Proteins co-purifying with GFP-tagged D1 versus nuclear GFP in adult Drosophila melanogaster ovaries

D1 is a Drosophila protein that binds AT-rich satellite DNA repeats and helps cluster them into chromocenters, the nuclear foci of pericentromeric heterochromatin. Ovaries from adult flies carrying GFP fused to the endogenous D1 gene were lysed, and GFP-D1 and its associated proteins were captured with anti-GFP nanobody beads under high-salt washes. The same purification from flies expressing GFP with a nuclear localization signal (NLS-GFP) served as the background control.

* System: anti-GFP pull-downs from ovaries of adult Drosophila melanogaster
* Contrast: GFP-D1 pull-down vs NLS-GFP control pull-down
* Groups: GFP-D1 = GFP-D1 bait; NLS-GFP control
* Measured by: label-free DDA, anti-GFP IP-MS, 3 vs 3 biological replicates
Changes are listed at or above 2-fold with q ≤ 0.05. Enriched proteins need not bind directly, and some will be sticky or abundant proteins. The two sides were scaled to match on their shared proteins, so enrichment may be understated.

Of 766 proteins tested, 1 was enriched.

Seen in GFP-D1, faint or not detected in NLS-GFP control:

| gene | accession | protein name | replicates detected |
| --- | --- | --- | --- |
| D1 | P22058 | Chromosomal protein D1 | 3/3 |

Chromosomal protein D1, the bait, was detected in the GFP-D1 pull-downs and not detected in the NLS-GFP controls, which confirms the purification worked.